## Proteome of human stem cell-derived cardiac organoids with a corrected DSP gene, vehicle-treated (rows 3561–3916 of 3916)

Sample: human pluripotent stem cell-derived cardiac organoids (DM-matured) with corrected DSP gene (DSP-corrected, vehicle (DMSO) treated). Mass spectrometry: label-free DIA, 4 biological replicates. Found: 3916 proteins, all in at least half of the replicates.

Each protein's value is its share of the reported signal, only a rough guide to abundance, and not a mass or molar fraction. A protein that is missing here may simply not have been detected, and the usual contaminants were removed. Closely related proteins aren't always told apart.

rank	gene	description	abundance (ppm)	detected in
3561	CTR9	RNA polymerase-associated protein CTR9 homolog	15	3/4
3562	MTNAP1	Mitochondrial nucleoid-associated protein 1	15	4/4
3563	EHD3	EH domain-containing protein 3	15	4/4
3564	EHD2	EH domain-containing protein 2	15	4/4
3565	YTHDF2	YTH domain-containing family protein 2	15	4/4
3566	SLIT3	Slit homolog 3 protein	15	4/4
3567	PHIP	PH-interacting protein	15	4/4
3568	SEMA3A	Semaphorin-3A	15	4/4
3569	IGBP1	Immunoglobulin-binding protein 1	15	4/4
3570	FYCO1	FYVE and coiled-coil domain-containing protein 1	15	4/4
3571	DPYS	Dihydropyrimidinase	15	3/4
3572	DENND5A	DENN domain-containing protein 5A	14	4/4
3573	PDCL3	Phosducin-like protein 3	14	4/4
3574	TBL3	Transducin beta-like protein 3	14	4/4
3575	SDF4	45 kDa calcium-binding protein	14	3/4
3576	NDUFAF5	Arginine-hydroxylase NDUFAF5, mitochondrial	14	4/4
3577	TPPP	Tubulin polymerization-promoting protein	14	4/4
3578	GATC	Glutamyl-tRNA(Gln) amidotransferase subunit C, mitochondrial	14	3/4
3579	RNASEH2A	Ribonuclease H2 subunit A	14	3/4
3580	WASH3P/WASH2P/WASHC1/…	Putative WAS protein family homolog 3	14	4/4
3581	MYO9B	Unconventional myosin-IXb	14	4/4
3582	HEPH	Hephaestin	14	4/4
3583	IRF2BP2	Interferon regulatory factor 2-binding protein 2	14	4/4
3584	STXBP2	Syntaxin-binding protein 2	14	4/4
3585	TRIP12	E3 ubiquitin-protein ligase TRIP12	14	4/4
3586	DYNC1I1	Cytoplasmic dynein 1 intermediate chain 1	14	3/4
3587	MTX3	Metaxin-3	14	4/4
3588	CFDP1	Craniofacial development protein 1	14	4/4
3589	BRINP3	BMP/retinoic acid-inducible neural-specific protein 3	14	4/4
3590	CLCC1	Chloride channel CLIC-like protein 1	14	3/4
3591	FADS1	Acyl-CoA (8-3)-desaturase	14	4/4
3592	DNAAF5	Dynein axonemal assembly factor 5	14	3/4
3593	MGME1	Mitochondrial genome maintenance exonuclease 1	14	4/4
3594	NCKIPSD	NCK-interacting protein with SH3 domain	14	4/4
3595	NEDD1	Protein NEDD1	14	4/4
3596	PLCL1	Inactive phospholipase C-like protein 1	14	4/4
3597	KYAT1	Kynurenine--oxoglutarate transaminase 1	14	4/4
3598	STX6	Syntaxin-6	14	4/4
3599	PDIA5	Protein disulfide-isomerase A5	14	4/4
3600	ANKS1A	Ankyrin repeat and SAM domain-containing protein 1A	14	4/4
3601	BRCC3	Lys-63-specific deubiquitinase BRCC36	13	4/4
3602	MPRIP	Myosin phosphatase Rho-interacting protein	13	4/4
3603	EML4	Echinoderm microtubule-associated protein-like 4	13	4/4
3604	RAB27A	Ras-related protein Rab-27A	13	4/4
3605	TRIM25	E3 ubiquitin/ISG15 ligase TRIM25	13	4/4
3606	LPCAT1	Lysophosphatidylcholine acyltransferase 1	13	4/4
3607	NT5C3B	7-methylguanosine phosphate-specific 5'-nucleotidase	13	4/4
3608	TRIP10	Cdc42-interacting protein 4	13	4/4
3609	SNAPIN	SNARE-associated protein Snapin	13	4/4
3610	PPWD1	Peptidylprolyl isomerase domain and WD repeat-containing protein 1	13	3/4
3611	PPP4R1	Serine/threonine-protein phosphatase 4 regulatory subunit 1	13	4/4
3612	GSTM4	Glutathione S-transferase Mu 4	13	4/4
3613	GTF3C2	General transcription factor 3C polypeptide 2	13	3/4
3614	BTN2A1/BTN2A2	Butyrophilin subfamily 2 member A1	13	4/4
3615	CCDC51	Mitochondrial potassium channel	13	4/4
3616	PRORP	Mitochondrial ribonuclease P catalytic subunit	13	4/4
3617	SNAP91	Clathrin coat assembly protein AP180	13	4/4
3618	PAPOLA/PAPOLB	Poly(A) polymerase alpha	13	4/4
3619	POLR2M	DNA-directed RNA polymerase II subunit GRINL1A	13	4/4
3620	CNOT10	CCR4-NOT transcription complex subunit 10	13	4/4
3621	SERPINE2	Glia-derived nexin	13	3/4
3622	ENPP7/ENPP4	Ectonucleotide pyrophosphatase/phosphodiesterase family member 7	13	4/4
3623	SLC4A1AP	Kanadaptin	13	4/4
3624	MTSS2	Protein MTSS 2	13	4/4
3625	VPS52	Vacuolar protein sorting-associated protein 52 homolog	13	4/4
3626	SH3BGRL2	SH3 domain-binding glutamic acid-rich-like protein 2	13	3/4
3627	SH3PXD2B	SH3 and PX domain-containing protein 2B	13	4/4
3628	PI4K2A	Phosphatidylinositol 4-kinase type 2-alpha	13	4/4
3629	ASS1	Argininosuccinate synthase	13	3/4
3630	PALS1	Protein PALS1	13	4/4
3631	VSNL1	Visinin-like protein 1	13	4/4
3632	MED4	Mediator of RNA polymerase II transcription subunit 4	13	4/4
3633	COG2	Conserved oligomeric Golgi complex subunit 2	13	4/4
3634	COL21A1	Collagen alpha-1(XXI) chain	13	3/4
3635	LMOD1	Leiomodin-1	13	4/4
3636	BCAP29	B-cell receptor-associated protein 29	13	4/4
3637	RB1	Retinoblastoma-associated protein	13	3/4
3638	RBM5	RNA-binding protein 5	13	4/4
3639	RENBP	N-acylglucosamine 2-epimerase	12	3/4
3640	AIDA	Axin interactor, dorsalization-associated protein	12	4/4
3641	EPHA2	Ephrin type-A receptor 2	12	4/4
3642	RBCK1	RanBP-type and C3HC4-type zinc finger-containing protein 1	12	3/4
3643	ZC3H7B	Zinc finger CCCH domain-containing protein 7B	12	4/4
3644	RARS2	Probable arginine--tRNA ligase, mitochondrial	12	3/4
3645	SIL1	Nucleotide exchange factor SIL1	12	4/4
3646	LRRC41	Leucine-rich repeat-containing protein 41	12	3/4
3647	BET1	BET1 homolog	12	4/4
3648	RAPGEF6/RAPGEF2	Rap guanine nucleotide exchange factor 6	12	4/4
3649	ASNS	Asparagine synthetase [glutamine-hydrolyzing]	12	4/4
3650	KLHL22	Kelch-like protein 22	12	4/4
3651	SMYD5	Protein-lysine N-trimethyltransferase SMYD5	12	3/4
3652	PFKFB1/PFKFB4/PFKFB2/…	6-phosphofructo-2-kinase/fructose-2,6-bisphosphatase 1	12	3/4
3653	ROR1	Inactive tyrosine-protein kinase transmembrane receptor ROR1	12	4/4
3654	DNAJC5	DnaJ homolog subfamily C member 5	12	2/4
3655	LETMD1	LETM1 domain-containing protein 1	12	3/4
3656	ZZEF1	Zinc finger ZZ-type and EF-hand domain-containing protein 1	12	4/4
3657	NUDT1	Oxidized purine nucleoside triphosphate hydrolase	12	2/4
3658	DOHH	Deoxyhypusine hydroxylase	12	4/4
3659	TANC2	Protein TANC2	12	3/4
3660	COQ8A	Atypical kinase COQ8A, mitochondrial	12	3/4
3661	PLOD2	Procollagen-lysine,2-oxoglutarate 5-dioxygenase 2	12	4/4
3662	MOV10	Helicase MOV-10	12	4/4
3663	UBE2G2	Ubiquitin-conjugating enzyme E2 G2	12	4/4
3664	FSTL1	Follistatin-related protein 1	12	4/4
3665	FARS2	Phenylalanine--tRNA ligase, mitochondrial	12	4/4
3666	THUMPD3	tRNA (guanine(6)-N(2))-methyltransferase THUMP3	12	4/4
3667	TOP2A	DNA topoisomerase 2-alpha	12	3/4
3668	PCID2	PCI domain-containing protein 2	12	3/4
3669	DENND4C	DENN domain-containing protein 4C	12	4/4
3670	PKN1	Serine/threonine-protein kinase N1	12	4/4
3671	RPF2	Ribosome production factor 2 homolog	12	3/4
3672	BIN1	Myc box-dependent-interacting protein 1	12	3/4
3673	MYOZ1	Myozenin-1	12	4/4
3674	GUCY1B1	Guanylate cyclase soluble subunit beta-1	11	3/4
3675	ATAD2/ATAD2B	ATPase family AAA domain-containing protein 2	11	4/4
3676	SMC4	Structural maintenance of chromosomes protein 4	11	4/4
3677	SMARCA2	SWI/SNF-related matrix-associated actin-dependent regulator of chromatin subfamily A member 2	11	4/4
3678	TFB1M	Dimethyladenosine transferase 1, mitochondrial	11	4/4
3679	ZW10	Centromere/kinetochore protein zw10 homolog	11	4/4
3680	AJUBA	LIM domain-containing protein ajuba	11	4/4
3681	OLFML3	Olfactomedin-like protein 3	11	4/4
3682	TPBG	Trophoblast glycoprotein	11	2/4
3683	ALG12	Dol-P-Man:Man(7)GlcNAc(2)-PP-Dol alpha-1,6-mannosyltransferase	11	3/4
3684	NFIX/NFIA/NFIB/…	Nuclear factor 1 X-type	11	4/4
3685	GEMIN5	Gem-associated protein 5	11	4/4
3686	SERPINF1	Pigment epithelium-derived factor	11	3/4
3687	DKK3	Dickkopf-related protein 3	11	4/4
3688	C3	Complement C3	11	2/4
3689	ZNF598	E3 ubiquitin-protein ligase ZNF598	11	4/4
3690	MZT2B	Mitotic-spindle organizing protein 2B	11	4/4
3691	HTT	Huntingtin	11	3/4
3692	IAH1	Isoamyl acetate-hydrolyzing esterase 1 homolog	11	4/4
3693	SMYD3	Histone-lysine N-methyltransferase SMYD3	11	3/4
3694	RMDN3	Regulator of microtubule dynamics protein 3	11	4/4
3695	HLA-C	HLA class I histocompatibility antigen, C alpha chain	11	3/4
3696	IRF3	Interferon regulatory factor 3	11	4/4
3697	NOP16	Nucleolar protein 16	11	4/4
3698	GTPBP6	Putative GTP-binding protein 6	11	2/4
3699	INTS10	Integrator complex subunit 10	11	3/4
3700	NFS1	Cysteine desulfurase	11	4/4
3701	GGPS1	Geranylgeranyl pyrophosphate synthase	11	4/4
3702	LGALS8	Galectin-8	11	4/4
3703	PIK3R1	Phosphatidylinositol 3-kinase regulatory subunit alpha	11	4/4
3704	SPATS2L	SPATS2-like protein	11	3/4
3705	FBXO3	F-box only protein 3	11	4/4
3706	EDEM3	ER degradation-enhancing alpha-mannosidase-like protein 3	11	4/4
3707	MBLAC2	Acyl-coenzyme A thioesterase MBLAC2	11	4/4
3708	LTN1	E3 ubiquitin-protein ligase listerin	11	3/4
3709	SOD3	Extracellular superoxide dismutase [Cu-Zn]	11	3/4
3710	MREG	Melanoregulin	11	2/4
3711	KIF1B	Kinesin-like protein KIF1B	11	4/4
3712	MEST	Mesoderm-specific transcript homolog protein	10	3/4
3713	SUPT6H	Transcription elongation factor SPT6	10	4/4
3714	DGAT1	Diacylglycerol O-acyltransferase 1	10	3/4
3715	NIFK	MKI67 FHA domain-interacting nucleolar phosphoprotein	10	2/4
3716	RWDD1	RWD domain-containing protein 1	10	4/4
3717	NUDT6	Nucleoside diphosphate-linked moiety X motif 6	10	4/4
3718	PPP4R2	Serine/threonine-protein phosphatase 4 regulatory subunit 2	10	4/4
3719	NR2F6	Nuclear receptor subfamily 2 group F member 6	10	4/4
3720	FKBP11	Peptidyl-prolyl cis-trans isomerase FKBP11	10	4/4
3721	RILP	Rab-interacting lysosomal protein	10	4/4
3722	TRAPPC1	Trafficking protein particle complex subunit 1	10	4/4
3723	BAG5	BAG family molecular chaperone regulator 5	10	4/4
3724	CNOT9	CCR4-NOT transcription complex subunit 9	10	4/4
3725	PATL1	Protein PAT1 homolog 1	10	4/4
3726	GLMN	Glomulin	10	3/4
3727	RCOR1/RCOR3	REST corepressor 1	10	4/4
3728	RBM33	RNA-binding protein 33	10	4/4
3729	TAPT1	Transmembrane anterior posterior transformation protein 1 homolog	10	3/4
3730	P3H3	Prolyl 3-hydroxylase 3	10	3/4
3731	NOP9	Nucleolar protein 9	10	4/4
3732	CDC40	Pre-mRNA-processing factor 17	10	3/4
3733	COIL	Coilin	9.9	4/4
3734	MROH1	Maestro heat-like repeat-containing protein family member 1	9.9	3/4
3735	B3GAT3	Galactosylgalactosylxylosylprotein 3-beta-glucuronosyltransferase 3	9.9	4/4
3736	GNPNAT1	Glucosamine 6-phosphate N-acetyltransferase	9.8	4/4
3737	TPRKB	EKC/KEOPS complex subunit TPRKB	9.8	4/4
3738	MRPL57	Large ribosomal subunit protein mL63	9.8	4/4
3739	NOC2L	Nucleolar complex protein 2 homolog	9.7	3/4
3740	POGLUT1	Protein O-glucosyltransferase 1	9.7	4/4
3741	MED10	Mediator of RNA polymerase II transcription subunit 10	9.6	3/4
3742	CCDC93	Coiled-coil domain-containing protein 93	9.6	4/4
3743	FAM177A1	Protein FAM177A1	9.6	3/4
3744	PDGFRB	Platelet-derived growth factor receptor beta	9.4	3/4
3745	MCMBP	Mini-chromosome maintenance complex-binding protein	9.4	3/4
3746	WLS	Protein wntless homolog	9.3	4/4
3747	KATNAL1	Katanin p60 ATPase-containing subunit A-like 1	9.3	4/4
3748	COMMD1	COMM domain-containing protein 1	9.3	4/4
3749	PDPK2P/PDPK1	Putative 3-phosphoinositide-dependent protein kinase 2	9.2	4/4
3750	ANKRD13A	Ankyrin repeat domain-containing protein 13A	9.2	4/4
3751	WNK3/WNK2	Serine/threonine-protein kinase WNK3	9.2	3/4
3752	FAM118B	Protein FAM118B	9.1	3/4
3753	PTRH1	Peptidyl-tRNA hydrolase	9.1	4/4
3754	SLC27A4	Long-chain fatty acid transport protein 4	9.1	3/4
3755	DDX41	Probable ATP-dependent RNA helicase DDX41	9.1	3/4
3756	MRPL42	Large ribosomal subunit protein mL42	9	4/4
3757	ANKRD63	Ankyrin repeat domain-containing protein 63	9	4/4
3758	PUS1	Pseudouridylate synthase 1 homolog	8.9	3/4
3759	SPC25	Kinetochore protein Spc25	8.9	4/4
3760	YIPF3	Protein YIPF3	8.9	3/4
3761	FRMD3	FERM domain-containing protein 3	8.9	2/4
3762	ABCB8	Mitochondrial potassium channel ATP-binding subunit	8.9	4/4
3763	DGUOK	Deoxyguanosine kinase, mitochondrial	8.8	2/4
3764	RAP2A	Ras-related protein Rap-2a	8.8	4/4
3765	SLC33A1	Acetyl-coenzyme A transporter 1	8.7	3/4
3766	SNRNP27	U4/U6.U5 small nuclear ribonucleoprotein 27 kDa protein	8.7	4/4
3767	NIBAN1	Protein Niban 1	8.7	4/4
3768	OSBPL11/OSBPL10	Oxysterol-binding protein-related protein 11	8.7	4/4
3769	CCDC80	Coiled-coil domain-containing protein 80	8.7	4/4
3770	C4A/C4B	Complement C4-A	8.7	3/4
3771	USP48	Ubiquitin carboxyl-terminal hydrolase 48	8.6	4/4
3772	TERF2IP	Telomeric repeat-binding factor 2-interacting protein 1	8.6	4/4
3773	PRPF39	Pre-mRNA-processing factor 39	8.5	4/4
3774	P3H4	Endoplasmic reticulum protein SC65	8.5	4/4
3775	MYO6	Unconventional myosin-VI	8.5	4/4
3776	CCNT2	Cyclin-T2	8.4	4/4
3777	TXLNA	Alpha-taxilin	8.4	3/4
3778	EGLN1/EGLN3	Egl nine homolog 1	8.4	4/4
3779	WDR36	WD repeat-containing protein 36	8.4	2/4
3780	VIRMA	Protein virilizer homolog	8.3	4/4
3781	FOCAD	Focadhesin	8.3	3/4
3782	CASZ1	Zinc finger protein castor homolog 1	8.3	4/4
3783	PJA2	E3 ubiquitin-protein ligase Praja-2	8.2	4/4
3784	MLF2	Myeloid leukemia factor 2	8.2	2/4
3785	CCN1	CCN family member 1	8.1	2/4
3786	RABGAP1L	Rab GTPase-activating protein 1-like	8.1	4/4
3787	KLC2	Kinesin light chain 2	8.1	3/4
3788	ADCY9	Adenylate cyclase type 9	8	4/4
3789	METRNL	Meteorin-like protein	8	3/4
3790	GTF2A2	Transcription initiation factor IIA subunit 2	7.9	4/4
3791	IFITM3/IFITM2/IFITM1	Interferon-induced transmembrane protein 3	7.9	2/4
3792	DHODH	Dihydroorotate dehydrogenase (quinone), mitochondrial	7.8	3/4
3793	YTHDF1	YTH domain-containing family protein 1	7.8	3/4
3794	ATL3	Atlastin-3	7.8	3/4
3795	DHX29	ATP-dependent RNA helicase DHX29	7.7	4/4
3796	RFC2	Replication factor C subunit 2	7.7	4/4
3797	AGAP3/AGAP1	Arf-GAP with GTPase, ANK repeat and PH domain-containing protein 3	7.7	3/4
3798	RPL7L1	Ribosomal protein uL30-like	7.7	3/4
3799	DAAM1	Disheveled-associated activator of morphogenesis 1	7.6	3/4
3800	TAF9/TAF9B	Transcription initiation factor TFIID subunit 9	7.6	3/4
3801	SAMD4B	Protein Smaug homolog 2	7.6	4/4
3802	PDE4D	3',5'-cyclic-AMP phosphodiesterase 4D	7.6	2/4
3803	LPGAT1	Acyl-CoA:lysophosphatidylglycerol acyltransferase 1	7.6	4/4
3804	UTP4	U3 small nucleolar RNA-associated protein 4 homolog	7.5	3/4
3805	SLC16A3	Monocarboxylate transporter 4	7.5	2/4
3806	COX14	Cytochrome c oxidase assembly protein COX14	7.5	2/4
3807	GPSM1	G-protein-signaling modulator 1	7.5	4/4
3808	PEX11B	Peroxisomal membrane protein 11B	7.5	3/4
3809	CREBBP/EP300	CREB-binding protein	7.5	2/4
3810	RPTOR	Regulatory-associated protein of mTOR	7.5	3/4
3811	PPIP5K2/PPIP5K1	Inositol hexakisphosphate and diphosphoinositol-pentakisphosphate kinase 2	7.4	4/4
3812	TCAP	Telethonin	7.4	4/4
3813	PREPL	Prolyl endopeptidase-like	7.4	2/4
3814	PTPRF/PTPRS/PTPRD	Receptor-type tyrosine-protein phosphatase F	7.4	3/4
3815	MAPDA	N6-Methyl-AMP deaminase	7.4	4/4
3816	WNT5A	Protein Wnt-5a	7.3	4/4
3817	PACSIN3	Protein kinase C and casein kinase substrate in neurons protein 3	7.3	2/4
3818	CBL	E3 ubiquitin-protein ligase CBL	7.3	4/4
3819	ABCF2	ATP-binding cassette sub-family F member 2	7.2	3/4
3820	CRADD	Death domain-containing protein CRADD	7.2	4/4
3821	PPM1K	Protein phosphatase Mn(2+)-dependent 1K	7.2	4/4
3822	ODR4	Protein odr-4 homolog	7.1	3/4
3823	POP1	Ribonucleases P/MRP protein subunit POP1	7.1	4/4
3824	ARHGEF11	Rho guanine nucleotide exchange factor 11	7.1	4/4
3825	ACOT8	Acyl-coenzyme A thioesterase 8	7.1	4/4
3826	TUSC3	Dolichyl-diphosphooligosaccharide--protein glycosyltransferase subunit TUSC3	7.1	3/4
3827	MEF2D	Myocyte-specific enhancer factor 2D	7.1	4/4
3828	MON2	Protein MON2 homolog	7.1	3/4
3829	DDX27	Probable ATP-dependent RNA helicase DDX27	7	3/4
3830	ACBD5/ACBD4	Acyl-CoA-binding domain-containing protein 5	7	2/4
3831	FZD2	Frizzled-2	7	4/4
3832	STK38	Serine/threonine-protein kinase 38	6.9	4/4
3833	VPS37B	Vacuolar protein sorting-associated protein 37B	6.9	4/4
3834	DIMT1	Dimethyladenosine transferase	6.8	2/4
3835	SELENOO	Protein adenylyltransferase SelO, mitochondrial	6.8	4/4
3836	PLXNA4	Plexin-A4	6.8	3/4
3837	GTF3C3	General transcription factor 3C polypeptide 3	6.7	2/4
3838	PEX14	Peroxisomal membrane protein PEX14	6.7	3/4
3839	OGDHL	2-oxoglutarate dehydrogenase-like, mitochondrial	6.6	3/4
3840	YES1	Tyrosine-protein kinase Yes	6.6	4/4
3841	ZNF787	Zinc finger protein 787	6.6	3/4
3842	MTRES1	Mitochondrial transcription rescue factor 1	6.5	4/4
3843	UBXN2B	UBX domain-containing protein 2B	6.5	3/4
3844	RAB3D/RAB3B/RAB3C	Ras-related protein Rab-3D	6.4	2/4
3845	CACNB2	Voltage-dependent L-type calcium channel subunit beta-2	6.4	4/4
3846	ASCC2	Activating signal cointegrator 1 complex subunit 2	6.3	4/4
3847	ATP2C1	Calcium-transporting ATPase type 2C member 1	6.2	3/4
3848	GRAMD1B	Protein Aster-B	6.2	4/4
3849	DMPK	Myotonin-protein kinase	6.1	3/4
3850	FNDC3B	Fibronectin type III domain-containing protein 3B	6	3/4
3851	CNOT11	CCR4-NOT transcription complex subunit 11	5.8	3/4
3852	CPEB4	Cytoplasmic polyadenylation element-binding protein 4	5.8	4/4
3853	XAB2	Pre-mRNA-splicing factor SYF1	5.8	2/4
3854	MAK16	Protein MAK16 homolog	5.7	3/4
3855	SLC7A5	Large neutral amino acids transporter small subunit 1	5.7	3/4
3856	POLR2G	DNA-directed RNA polymerase II subunit RPB7	5.6	4/4
3857	SLC7A1/SLC7A2	High affinity cationic amino acid transporter 1	5.6	2/4
3858	HPX	Hemopexin	5.5	2/4
3859	ANKMY2	Ankyrin repeat and MYND domain-containing protein 2	5.5	4/4
3860	ZNF22	Zinc finger protein 22	5.5	4/4
3861	DHX38	Pre-mRNA-splicing factor ATP-dependent RNA helicase PRP16	5.4	4/4
3862	SIAE	Sialate O-acetylesterase	5.4	2/4
3863	RAB11FIP2/RAB11FIP1	Rab11 family-interacting protein 2	5.3	3/4
3864	RANBP6	Ran-binding protein 6	5.3	3/4
3865	AHCTF1	Protein ELYS	5.3	3/4
3866	MAGED1/MAGED4	Melanoma-associated antigen D1	5.3	3/4
3867	MED15	Mediator of RNA polymerase II transcription subunit 15	5.1	4/4
3868	CTDSP1/CTDSPL	Carboxy-terminal domain RNA polymerase II polypeptide A small phosphatase 1	5.1	2/4
3869	XRN1	5'-3' exoribonuclease 1	5.1	3/4
3870	STK11IP	Serine/threonine-protein kinase 11-interacting protein	5	3/4
3871	ANTXR1	Anthrax toxin receptor 1	4.9	4/4
3872	FAM210B	Protein FAM210B, mitochondrial	4.8	3/4
3873	BYSL	Bystin	4.8	3/4
3874	UBASH3B	Ubiquitin-associated and SH3 domain-containing protein B	4.8	2/4
3875	MTG1	Mitochondrial ribosome-associated GTPase 1	4.6	2/4
3876	ATP1A3	Sodium/potassium-transporting ATPase subunit alpha-3	4.6	2/4
3877	DDX24	ATP-dependent RNA helicase DDX24	4.5	3/4
3878	TRAPPC2B/TRAPPC2	Trafficking protein particle complex subunit 2B	4.4	3/4
3879	TWF1	Twinfilin-1	4.4	2/4
3880	LPIN1	Phosphatidate phosphatase LPIN1	4.3	3/4
3881	INTS4	Integrator complex subunit 4	4.3	2/4
3882	BRAT1	Integrator complex assembly factor BRAT1	4.2	2/4
3883	MRTO4	mRNA turnover protein 4 homolog	4.2	2/4
3884	GK2/GK/GK3	Glycerol kinase 2	4.2	2/4
3885	MFAP4	Microfibril-associated glycoprotein 4	4.1	3/4
3886	USP25	Ubiquitin carboxyl-terminal hydrolase 25	4.1	2/4
3887	DNAJB5	DnaJ homolog subfamily B member 5	3.9	3/4
3888	GNL3	Guanine nucleotide-binding protein-like 3	3.9	3/4
3889	NIPBL	Nipped-B-like protein	3.7	2/4
3890	ALS2	Alsin	3.7	2/4
3891	KLHL13/KLHL9	Kelch-like protein 13	3.5	2/4
3892	CAMK1/CAMK1D	Calcium/calmodulin-dependent protein kinase type 1	3.3	4/4
3893	EPB41L1	Band 4.1-like protein 1	3.2	2/4
3894	QPCTL	Glutaminyl-peptide cyclotransferase-like protein	3.1	2/4
3895	NUCKS1	Nuclear ubiquitous casein and cyclin-dependent kinase substrate 1	3.1	2/4
3896	ERO1B	ERO1-like protein beta	3	2/4
3897	GBA2	Non-lysosomal glucosylceramidase	3	2/4
3898	MPDZ	Multiple PDZ domain protein	2.6	2/4
3899	RICTOR	Rapamycin-insensitive companion of mTOR	2.6	2/4
3900	ARID3A/ARID3C	AT-rich interactive domain-containing protein 3A	2.5	2/4
3901	AGR2	Anterior gradient protein 2 homolog	2.5	2/4
3902	MAN2A1	Alpha-mannosidase 2	2.4	2/4
3903	RALGAPB	Ral GTPase-activating protein subunit beta	2.4	2/4
3904	SEC62	Translocation protein SEC62	2.4	2/4
3905	ARHGDIB	Rho GDP-dissociation inhibitor 2	2.3	2/4
3906	PLXNA2/PLXNA4	Plexin-A2	2.3	2/4
3907	PVR	Poliovirus receptor	2.2	2/4
3908	CDC123	Translation initiation factor eIF2 assembly protein	2	2/4
3909	PTPRE	Receptor-type tyrosine-protein phosphatase epsilon	1.9	2/4
3910	MTMR9	Myotubularin-related protein 9	1.8	2/4
3911	ACTN3	Alpha-actinin-3	1.7	2/4
3912	TELO2	Telomere length regulation protein TEL2 homolog	1.6	2/4
3913	ICMT	Protein-S-isoprenylcysteine O-methyltransferase	1.3	2/4
3914	ABCC1	Multidrug resistance-associated protein 1	1.2	2/4
3915	ARL15	ADP-ribosylation factor-like protein 15	1	2/4
3916	MYO1D	Unconventional myosin-Id	0.68	2/4